CAH1 Carbonic anhydrase, Drosophila melanogaster

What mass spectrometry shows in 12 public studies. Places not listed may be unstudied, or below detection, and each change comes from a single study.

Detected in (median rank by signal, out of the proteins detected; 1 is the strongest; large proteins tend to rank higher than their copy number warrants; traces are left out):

* head [no. 450 of 5300 (3 studies, 360 to 630)]
* trachea [no. 190 of 700 (1 study)]
* prepupa [no. 1300 of 6900 (1 study)]
* larva [no. 1200 of 5100 (2 studies, 740 to 1600)]
* midgut [no. 680 of 1400 (3 studies, 240 to 1200)]
* whole body [no. 1300 of 4900 (2 studies)]
* female reproductive tract [no. 920 of 1700 (1 study)]

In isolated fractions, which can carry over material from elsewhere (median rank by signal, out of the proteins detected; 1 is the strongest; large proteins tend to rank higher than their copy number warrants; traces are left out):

* brain, mitochondria [no. 420 of 2000 (1 study)]

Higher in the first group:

* dissected guts of adult male Drosophila melanogaster | P. entomophila infection (16 h) vs uninfected | 1.6× (n=5)
* dissected guts of adult female Drosophila melanogaster | P. entomophila infection (16 h) vs uninfected | 2.1× (n=5)
* whole third instar Drosophila melanogaster larvae | heterozygous atg2 mutation vs mtDNA mutator alone | 1.7× (n=4)
* whole third instar Drosophila melanogaster larvae | heterozygous dilp1 mutation vs mtDNA mutator alone | 1.6× (n=4)
* whole third instar Drosophila melanogaster larvae | heterozygous tim14 mutation vs mtDNA mutator alone | 1.7× (n=4)
* midguts of w1118 Drosophila melanogaster animals | +2 h RPF vs 0 h RPF | 2.7× (n=4)

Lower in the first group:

* whole third instar Drosophila melanogaster larvae | POLγ exonuclease-deficient mtDNA mutator vs tamas wild-type control | 2.8× (n=4)